# Streptomyces coelicolor ATP synthase subunit beta (atpD)

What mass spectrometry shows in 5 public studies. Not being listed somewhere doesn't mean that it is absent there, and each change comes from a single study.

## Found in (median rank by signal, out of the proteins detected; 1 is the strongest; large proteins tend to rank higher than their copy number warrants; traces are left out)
- cultured cells: no. 14 of 1900 (4 studies, 6 to 59)

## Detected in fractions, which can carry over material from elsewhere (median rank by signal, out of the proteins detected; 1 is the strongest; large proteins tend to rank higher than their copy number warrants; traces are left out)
- cultured cells, 70S ribosome fraction: no. 57 of 390 (1 study)

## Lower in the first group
- strain 8H1B vs wild type — Streptomyces coelicolor colonies grown on SFM agar — 1.5x (n=3)
- tetracycline (0.25 µg/ml, 2 h) vs untreated, in wild type — 70S ribosome fractions from wild-type Streptomyces coelicolor A3(2) cells — 1.7x (n=4)